== Lingo3 (Leucine rich repeat and Ig domain containing 3), Rattus norvegicus [A6K8F1] ==

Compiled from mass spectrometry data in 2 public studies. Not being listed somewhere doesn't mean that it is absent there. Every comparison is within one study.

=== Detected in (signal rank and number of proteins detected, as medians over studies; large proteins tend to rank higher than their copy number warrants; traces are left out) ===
* cerebellum molecular layer	rank 1900 of 5100 (1 study)
* cerebellar white matter	rank 2800 of 4900 (1 study)

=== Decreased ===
* hippocampus of 8.5-month-old male rats | NHE6 knockout vs wild type | 1.3x (n=7)